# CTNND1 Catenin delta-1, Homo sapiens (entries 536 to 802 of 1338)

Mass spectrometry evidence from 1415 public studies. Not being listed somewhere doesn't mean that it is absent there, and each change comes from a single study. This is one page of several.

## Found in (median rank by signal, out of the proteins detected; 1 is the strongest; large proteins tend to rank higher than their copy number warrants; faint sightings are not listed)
• MelJuSo cells [no. 1100 of 5000 (2 studies, 660 to 1600)]
• pleura [no. 1200 of 5500 (1 study)]
• ChiPS4 cells [no. 1000 of 3900 (1 study)]
• cultured adipocytes [no. 1300 of 6000 (1 study)]
• neuroblastoma cells [no. 850 of 2700 (2 studies, 680 to 1000)]
• melanoma tumor [no. 850 of 2700 (1 study)]
• small intestine epithelium [no. 490 of 890 (1 study)]
• A375R cells [no. 1200 of 5600 (1 study)]
• VL-17A cells [no. 1300 of 6100 (1 study)]
• Huh7 cells (Homo sapiens with Zika virus) [no. 700 of 1800 (1 study)]
• MCF7-TR cells [no. 590 of 1300 (1 study)]
• cardiac fibroblasts [no. 940 of 3200 (2 studies, 750 to 1100)]
• outer foreskin [no. 410 of 600 (1 study)]
• primary hepatocytes [no. 1200 of 4900 (3 studies, 1100 to 1400)]
• RD cells (Homo sapiens with Enterovirus A71) [no. 850 of 2600 (1 study)]
• adrenal gland [no. 1300 of 6300 (3 studies, 560 to 1400)]
• patient-derived glioblastoma cells [no. 1100 of 4100 (1 study)]
• thoracic aorta [no. 1400 of 6800 (1 study)]
• HT-1080 cells [no. 1200 of 5000 (5 studies, 590 to 2500)]
• cortical neurons [no. 800 of 2200 (1 study)]
• BEAS-2B cells [no. 1200 of 5100 (2 studies, 990 to 1500)]
• SK-N-BE(2) cells [no. 1400 of 6600 (2 studies, 910 to 1900)]
• PC-3 and PC-3M cells [no. 880 of 2600 (1 study)]
• SiHa cells (Homo sapiens with Human papillomavirus type 16) [no. 1100 of 3900 (1 study)]
• RKO cells [no. 1200 of 4700 (8 studies, middle half 1000 to 1400)]
• HEK293T cells (Homo sapiens with Human immunodeficiency virus 1) [no. 490 of 800 (1 study)]
• 786-O cells [no. 760 of 1900 (2 studies, 700 to 810)]
• alveoli [no. 650 of 1400 (1 study)]
• HK-2 cells [no. 1200 of 4600 (2 studies)]
• lymph node [no. 790 of 2000 (1 study)]
• tumor pericytes [no. 1300 of 5600 (1 study)]
• hippocampus [no. 1100 of 4200 (3 studies, 970 to 1300)]
• gingival crevicular fluid (Homo sapiens with microbial community) [no. 870 of 2500 (1 study)]
• temporal cortex [no. 1200 of 4800 (2 studies, 930 to 1500)]
• Huh7 cells (Homo sapiens with Poliovirus) [no. 740 of 1800 (1 study)]
• white matter [no. 1100 of 3600 (3 studies, 790 to 2100)]
• HEK293 cells [no. 1300 of 5500 (51 studies, middle half 1000 to 1600)]
• MEG-01 cells [no. 1500 of 7300 (2 studies, 830 to 2200)]
• uterine fluid [no. 870 of 2400 (1 study)]
• meningioma [no. 720 of 1600 (2 studies, 330 to 1100)]
• myotubes [no. 900 of 2500 (3 studies, 760 to 1500)]
• skeletal muscle myotubes [no. 1100 of 3400 (2 studies, 500 to 1600)]
• SK-N-SH cells (Homo sapiens with Severe acute respiratory syndrome coronavirus 2) [no. 1200 of 4600 (1 study)]
• HCC38 cells [no. 560 of 960 (1 study)]
• subcutaneous adipose tissue [no. 1100 of 3900 (3 studies, 460 to 1700)]
• T-REx-293 cells [no. 1500 of 7100 (2 studies, 1300 to 1800)]
• naive pluripotent stem cells [no. 1200 of 4300 (1 study)]
• pancreatic tumor stroma [no. 810 of 1900 (1 study)]
• ML-2 cells [no. 1400 of 5800 (1 study)]
• bone marrow mesenchymal progenitor cells [no. 1100 of 3500 (1 study)]
• NCI-H838 cells [no. 1000 of 3100 (1 study)]
• HMEC-1 cells [no. 1100 of 3300 (1 study)]
• NCI-H23 cells [no. 1500 of 6100 (2 studies, 1100 to 1800)]
• colon cancer cells [no. 1500 of 6100 (1 study)]
• sputum [no. 840 of 1900 (2 studies, 720 to 960)]
• BLM cells [no. 1700 of 7700 (1 study)]
• iPSC-derived microglia [no. 1500 of 6500 (3 studies, 290 to 1700)]
• gingival fibroblasts (Homo sapiens with Human alphaherpesvirus 1) [no. 1400 of 5200 (1 study)]
• visceral adipose tissue [no. 910 of 2300 (3 studies, 720 to 920)]
• ovary [no. 1200 of 3600 (2 studies, 960 to 1400)]
• HEK293T cells (Homo sapiens with Severe acute respiratory syndrome coronavirus 2) [no. 1400 of 5200 (1 study)]
• skin dermal-epidermal junction [no. 590 of 920 (1 study)]
• duodenum [no. 710 of 1300 (2 studies, 630 to 790)]
• OMM2.5 cells [no. 1100 of 3400 (1 study)]
• iPSC-derived dopaminergic neurons [no. 1800 of 8800 (1 study)]
• EOL-1 cells [no. 1500 of 5900 (1 study)]
• liver microtissues [no. 710 of 1300 (1 study)]
• endometrial stromal cells [no. 700 of 1300 (1 study)]
• olfactory mucosa [no. 1100 of 3300 (1 study)]
• SNU-387 cells [no. 1600 of 6300 (2 studies, 1300 to 1800)]
• BT40 cells [no. 1300 of 4600 (1 study)]
• 2-cell embryo [no. 1500 of 6100 (1 study)]
• double-positive cells [no. 1500 of 5800 (1 study)]
• skull bone marrow [no. 1300 of 4300 (1 study)]
• diffuse intrinsic pontine glioma cells [no. 1200 of 3300 (1 study)]
• left atrium [no. 1500 of 5300 (1 study)]
• A2780 cells [no. 1700 of 7300 (3 studies, 1200 to 2000)]
• pancreatic stellate cells [no. 1300 of 4200 (1 study)]
• cortical plate [no. 1000 of 2600 (1 study)]
• decidua [no. 880 of 1900 (1 study)]
• rectal cancer [no. 1300 of 4000 (1 study)]
• IMR-90 cells [no. 1800 of 7500 (1 study)]
• SIG-M5 cells [no. 1600 of 5800 (1 study)]
• Flp-In 293 cells [no. 1800 of 7700 (1 study)]
• NALM-6 cells [no. 1900 of 8100 (1 study)]
• SK-HEP-1 cells [no. 1200 of 3600 (1 study)]
• mitral valve [no. 1100 of 3000 (1 study)]
• OV231 cells [no. 1700 of 7200 (1 study)]
• 92-1 cells [no. 1100 of 2900 (1 study)]
• LUHMES cells [no. 1400 of 4700 (2 studies, 1400 to 1500)]
• synovial membrane [no. 1800 of 7000 (1 study)]
• left ventricle [no. 1500 of 5000 (5 studies, 1200 to 2000)]
• MO3.13 cells [no. 910 of 1800 (4 studies, 680 to 980)]
• iPSC-derived midbrain progenitor cells [no. 1700 of 6700 (1 study)]
• iPSC-derived midbrain dopaminergic neurons [no. 1700 of 6800 (2 studies, 1300 to 2200)]
• SU-DIPGXIII cells [no. 1100 of 2600 (1 study)]
• heart [no. 1300 of 3500 (4 studies, 920 to 2400)]
• lung alveoli [no. 880 of 1700 (1 study)]
• dermis [no. 1100 of 2500 (2 studies, 850 to 1300)]
• HEK293 Flp-In cells [no. 2000 of 8400 (1 study)]
• cartilage chondrocytes [no. 1200 of 3100 (1 study)]
• SiHa cells [no. 820 of 1400 (1 study)]
• triple-negative breast cancer cells [no. 1000 of 2300 (1 study)]
• BE(2)-C cells [no. 1600 of 5400 (2 studies, 1400 to 1800)]
• H460 cells [no. 1500 of 4800 (2 studies, 1000 to 2000)]
• menstrual blood-derived mesenchymal stem cells [no. 780 of 1300 (1 study)]
• microglia [no. 1900 of 7200 (1 study)]
• gingival epithelial cells [no. 740 of 1100 (1 study)]
• tubulointerstitium [no. 790 of 1300 (1 study)]
• OMM2.3 cells [no. 1300 of 3300 (1 study)]
• neurons [no. 1700 of 5800 (1 study)]
• HepaRG cells [no. 1000 of 2200 (3 studies, 620 to 1200)]
• carotid atherosclerotic plaque [no. 1200 of 3000 (2 studies, 1100 to 1400)]
• low-grade serous ovarian cancer cells [no. 1300 of 3400 (1 study)]
• CD34+ hematopoietic stem/progenitor cells [no. 1900 of 7000 (1 study)]
• intrahepatic cholangiocarcinoma cell lines [no. 1200 of 2700 (1 study)]
• epithelial cells [no. 1200 of 2900 (1 study)]
• cytotrophoblast progenitor cells [no. 1300 of 2900 (1 study)]
• meninges [no. 1300 of 3100 (1 study)]
• interventricular septum [no. 1700 of 5400 (1 study)]
• testis [no. 1800 of 5700 (1 study)]
• 143B cells [no. 1600 of 4500 (1 study)]
• brown adipocytes [no. 1300 of 3100 (1 study)]
• articular chondrocytes [no. 2000 of 7200 (1 study)]
• brain [no. 1600 of 4500 (4 studies, 1000 to 2200)]
• 451Lu cells [no. 1500 of 4000 (1 study)]
• seminal vesicle [no. 1000 of 1800 (1 study)]
• iPSC-derived macrophages [no. 1600 of 4500 (4 studies, 780 to 2300)]
• muscle-tendon tissue [no. 1300 of 3000 (1 study)]
• blood platelets [no. 1400 of 3700 (2 studies, 1300 to 1600)]
• colon submucosa/wall [no. 1300 of 3000 (1 study)]
• LNCaP-abl cells [no. 1000 of 1900 (1 study)]
• Huh-7 Lunet cells [no. 1300 of 2700 (1 study)]
• monocyte-derived macrophages [no. 1800 of 5700 (7 studies, 1500 to 2400)]
• vertebra bone marrow [no. 1800 of 5400 (1 study)]
• ME-1 cells [no. 1900 of 5800 (1 study)]
• cancer cell lines [no. 2000 of 6900 (2 studies, 650 to 3400)]
• pelvis bone marrow [no. 1800 of 5500 (1 study)]
• appendix [no. 1100 of 2000 (1 study)]
• high-grade glioma [no. 1500 of 3500 (2 studies, 1300 to 1600)]
• placenta [no. 1000 of 1600 (3 studies, 660 to 1400)]
• K562 cells [no. 2000 of 5900 (23 studies, middle half 1500 to 2100)]
• UMRC-2 cells [no. 1200 of 2400 (1 study)]
• femoral artery [no. 1500 of 3600 (1 study)]
• cerebral cortex [no. 1900 of 5500 (5 studies, 750 to 2300)]
• gastric tumor tissue [no. 1000 of 1500 (1 study)]
• intracellular in epithelial cells (Pseudomonas aeruginosa with Homo sapiens) [no. 1700 of 4200 (1 study)]
• cancer-associated fibroblasts [no. 2200 of 6700 (2 studies, 840 to 3500)]
• H1944 cells [no. 1400 of 2700 (1 study)]
• teratoma [no. 1600 of 3400 (1 study)]
• HFF cells infected with parasites (Toxoplasma gondii with Homo sapiens) [no. 1700 of 4000 (1 study)]
• T-ALL cells [no. 2300 of 7500 (1 study)]
• HD-MB03 cells [no. 1800 of 4300 (2 studies, 1300 to 2200)]
• 3D bone model [no. 1600 of 3300 (1 study)]
• olfactory bulb [no. 1500 of 3000 (2 studies, 1100 to 1800)]
• skeletal muscle fibers [no. 1400 of 2400 (2 studies, 1200 to 1500)]
• left atrial appendage [no. 1300 of 2200 (1 study)]
• SK-MEL-2 cells [no. 2300 of 6600 (1 study)]
• SGBS preadipocytes [no. 1400 of 2600 (1 study)]
• Huh7 xenograft tumor (Homo sapiens with Mus musculus) [no. 1900 of 4400 (1 study)]
• SK-N-BE(2)-C cells [no. 1900 of 4700 (1 study)]
• left ventricle myocardium [no. 1500 of 2800 (1 study)]
• middle temporal gyrus [no. 1600 of 3200 (1 study)]
• right atrial appendage [no. 1800 of 3900 (1 study)]
• fibroblastic foci [no. 1500 of 2700 (1 study)]
• H4 neuroglioma cells [no. 1700 of 3500 (1 study)]
• MUTZ-3 cells [no. 1900 of 4200 (1 study)]
• OCI-AML5 cells [no. 2300 of 5900 (1 study)]
• stratum corneum [no. 1800 of 3500 (1 study)]
• imBMEP-A cells [no. 1800 of 3500 (1 study)]
• sensorimotor cortex [no. 1700 of 3200 (1 study)]
• IMR-32 cells [no. 1700 of 3200 (1 study)]
• substantia nigra [no. 2100 of 5000 (2 studies, 2000 to 2300)]
• PANC-1 and stellate cell co-culture [no. 1400 of 2200 (1 study)]
• TEX cells [no. 2500 of 6800 (1 study)]
• aortic valve [no. 1900 of 3800 (1 study)]
• blastocyst [no. 2300 of 5800 (1 study)]
• platelets [no. 1800 of 3500 (4 studies, 1700 to 2200)]
• tear fluid [no. 1800 of 3200 (2 studies, 1500 to 2000)]
• myocardium [no. 2400 of 6000 (1 study)]
• mobilized peripheral blood CD34+ cells [no. 2900 of 8300 (1 study)]
• thrombus [no. 1500 of 2300 (1 study)]
• macrophages [no. 1900 of 3600 (2 studies)]
• cerebellum [no. 1900 of 3500 (2 studies, 1500 to 2300)]
• soleus muscle [no. 1900 of 3600 (1 study)]
• THP-1 cells (Homo sapiens with Mycobacterium marinum) [no. 1800 of 3100 (1 study)]
• intermediate monocytes [no. 2100 of 4100 (1 study)]
• B cells [no. 2200 of 4900 (2 studies, 1100 to 3400)]
• THP-1 cells [no. 2200 of 4400 (11 studies, middle half 900 to 3300)]
• NB4 cells [no. 2500 of 6000 (1 study)]
• monocytes [no. 1900 of 3400 (2 studies, 1700 to 2100)]
• infrarenal aorta [no. 1600 of 2300 (1 study)]
• SEM cells [no. 3000 of 8100 (1 study)]
• peripheral blood leukocytes [no. 2200 of 4100 (1 study)]
• skeletal muscle [no. 2400 of 4900 (2 studies, 2300 to 2500)]
• monocyte-derived mature dendritic cells (Homo sapiens with Human alphaherpesvirus 2) [no. 2100 of 3900 (1 study)]
• anus [no. 1700 of 2600 (1 study)]
• motor cortex [no. 1900 of 3000 (1 study)]
• temporal lobe [no. 2100 of 3800 (1 study)]
• mature monocyte-derived dendritic cells (Homo sapiens with human herpesvirus 1) [no. 2100 of 3800 (1 study)]
• parietal cortex [no. 2100 of 3700 (1 study)]
• MOLM-13 cells [no. 2200 of 3800 (1 study)]
• circulating osteoprogenitor cells [no. 1900 of 2900 (1 study)]
• Ramos cells [no. 2600 of 5500 (4 studies, 1100 to 3200)]
• bone marrow plasma cells [no. 2800 of 5900 (1 study)]
• KG-1 cells [no. 2800 of 6000 (1 study)]
• skull [no. 2400 of 4200 (2 studies, 2000 to 2700)]
• THP-1 macrophages (Homo sapiens with Vaccinia virus) [no. 3100 of 7200 (1 study)]
• OCI-AML2 cells [no. 2900 of 6100 (1 study)]
• LS180 cells [no. 3900 of 11000 (1 study)]
• occipital cortex [no. 2300 of 3800 (1 study)]
• vertebra [no. 2900 of 5700 (1 study)]
• pelvis [no. 2800 of 5400 (1 study)]
• Burkitt lymphoma tumor [no. 2700 of 4900 (1 study)]
• acute myeloid leukemia cells [no. 2500 of 4300 (1 study)]
• brainstem [no. 2500 of 4000 (1 study)]
• germinal vesicle oocytes [no. 3100 of 6000 (1 study)]
• THP-1 macrophages [no. 2800 of 4800 (6 studies, 1700 to 3300)]
• mature monocyte-derived dendritic cells (Homo sapiens with human herpesvirus 2) [no. 2500 of 3800 (1 study)]
• monocyte-derived mature dendritic cells (Homo sapiens with Human alphaherpesvirus 1) [no. 2500 of 3900 (1 study)]
• mature monocyte-derived dendritic cells [no. 2500 of 3800 (1 study)]
• leukemic stem/progenitor cells [no. 3600 of 7800 (1 study)]
• AML cells [no. 3200 of 6000 (3 studies, 1300 to 3300)]
• T2 cells [no. 2900 of 4700 (1 study)]
• temporal artery [no. 2700 of 4200 (1 study)]
• monocyte-derived mature dendritic cells [no. 2700 of 3900 (1 study)]
• occipital artery [no. 2800 of 4200 (1 study)]
• peripheral blood mononuclear cells [no. 3500 of 6500 (2 studies, 3400 to 3700)]
• HEL cells [no. 3300 of 5500 (1 study)]
• dentate gyrus [no. 3200 of 4900 (1 study)]
• peripheral blood leukemia cells [no. 3600 of 5700 (2 studies, 3400 to 3800)]
• Jurkat cells [no. 4400 of 7500 (2 studies, 4300 to 4500)]
• U937 cells [no. 4600 of 7300 (1 study)]

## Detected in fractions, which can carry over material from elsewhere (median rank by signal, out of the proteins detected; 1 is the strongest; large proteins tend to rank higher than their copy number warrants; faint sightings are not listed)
• Caco-2 cells, membranes [no. 40 of 2600 (1 study)]
• MRC-5 cells, extracellular vesicles [no. 25 of 830 (1 study)]
• COLO 205 cells, extracellular vesicles [no. 45 of 2100 (1 study)]
• BxPC-3 cells, extracellular vesicles (Homo sapiens with Rattus norvegicus) [no. 31 of 960 (1 study)]
• Ewing sarcoma xenograft tumors, plasma membrane (Homo sapiens with Mus musculus) [no. 47 of 1800 (1 study)]
• A549 cells, early endosomes (Homo sapiens with Influenza A virus) [no. 100 of 7400 (1 study)]
• SH-SY5Y cells, plasma membrane [no. 95 of 4600 (1 study)]
• iPSC-derived astrocytes, extracellular vesicles [no. 86 of 3600 (1 study)]
• glioblastoma cells, mitochondria-associated membranes [no. 130 of 7500 (1 study)]
• ARPE-19 cells, early endosomes [no. 74 of 2600 (1 study)]
• PANC-1 cells, extracellular vesicles [no. 80 of 2500 (1 study)]
• fibroblasts, organelles (Homo sapiens with Murine respirovirus) [no. 140 of 6700 (1 study)]
• YTS-1 cells, extracellular vesicles [no. 38 of 410 (1 study)]
• fibroblasts, organelles [no. 150 of 6700 (1 study)]
• iPSC-derived astrocytes, extracellular vesicles (Homo sapiens with JC polyomavirus) [no. 120 of 3600 (1 study)]
• LAPC-4 cells, extracellular vesicles [no. 150 of 5600 (1 study)]
• A549 cells, late endosomes (Homo sapiens with Influenza A virus) [no. 170 of 7200 (1 study)]
• BxPC-3 cells, extracellular vesicles [no. 56 of 650 (1 study)]
• HT-29 cells, extracellular vesicles [no. 110 of 2300 (1 study)]
• retinal pigment epithelium, mitochondria-enriched fraction [no. 140 of 4100 (1 study)]
• trophectoderm stem cells, extracellular vesicles [no. 110 of 2300 (1 study)]
• PNT2 cells, membranes [no. 120 of 3000 (1 study)]
• NCI-H358 cells in decellularized lung scaffold, extracellular matrix extract (Homo sapiens with Rattus norvegicus) [no. 120 of 3000 (1 study)]
• HepG2 cells, mitochondria [no. 95 of 1700 (1 study)]
• metastatic melanoma tissue, extracellular vesicles [no. 180 of 6000 (1 study)]
• NLF cells, plasma membrane [no. 160 of 4300 (1 study)]
• Kelly cells, plasma membrane [no. 140 of 3400 (1 study)]
• cerebral cortex, microvessels [no. 190 of 6100 (1 study)]
• glioma cells, extracellular vesicles [no. 78 of 980 (1 study)]
• IMR-5 cells, plasma membrane [no. 180 of 4500 (1 study)]
• NCI-H358 tumoroids, extracellular matrix extract [no. 140 of 2500 (1 study)]
• SW480 cells, extracellular vesicles [no. 110 of 1600 (2 studies, 82 to 140)]
• Caco-2 cells, extracellular vesicles [no. 120 of 1700 (1 study)]
• NB-EBC1 cells, plasma membrane [no. 210 of 5000 (1 study)]